Title: Sus scrofa NUP93 – Nuclear pore complex protein Nup93

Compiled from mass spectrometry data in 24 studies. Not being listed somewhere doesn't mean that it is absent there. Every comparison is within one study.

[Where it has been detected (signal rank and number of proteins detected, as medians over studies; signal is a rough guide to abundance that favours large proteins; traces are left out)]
- granulosa cells; #220 of 3700 (2 studies, 160 to 280)
- peripheral blood mononuclear cells; #430 of 2800 (1 study)
- pancreatic ductal organoids; #810 of 8300 (1 study)
- endometrium; #760 of 5100 (1 study)
- sperm; #530 of 1500 (2 studies, 170 to 890)
- pituitary gland; #1100 of 6400 (1 study)
- anterior pituitary cells; #1200 of 6400 (1 study)
- lung; #1100 of 4200 (2 studies, 1100 to 1200)
- cecum; #1100 of 3500 (1 study)
- airway leukocytes; #930 of 2400 (1 study)
- sperm; #800 of 1700 (1 study)
- longissimus dorsi muscle; #1400 of 5100 (1 study)
- liver; #1500 of 5600 (1 study)
- IPEC-J2 cells (Sus scrofa with Salmonella enterica); #950 of 2100 (1 study)
- proximal colon; #1300 of 3500 (1 study)
- pancreas; #1900 of 6500 (2 studies, 1400 to 2400)
- artery; #1200 of 2100 (1 study)
- lung lower lobe; #1500 of 3200 (1 study)
- IPEC-J2 cells; #1200 of 2000 (1 study)
- lung upper lobe; #1500 of 2900 (1 study)
- lung; #2000 of 4600 (1 study)
- breast; #1400 of 2200 (1 study)
- left atrium; #2400 of 5200 (1 study)
- right atrium; #2400 of 5200 (1 study)
- kidney; #1900 of 3300 (1 study)
- left ventricle; #2500 of 5000 (1 study)
- right ventricle; #2500 of 5000 (1 study)
- ileum; #2200 of 3300 (1 study)
- stomach pylorus; #2100 of 3000 (1 study)
- caudate nucleus; #3000 of 5100 (1 study)

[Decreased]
- 6 months vs 0 months old, large-body Lijiang pigs [longissimus dorsi muscle of large-body Lijiang pigs]: 1.8x (n=3)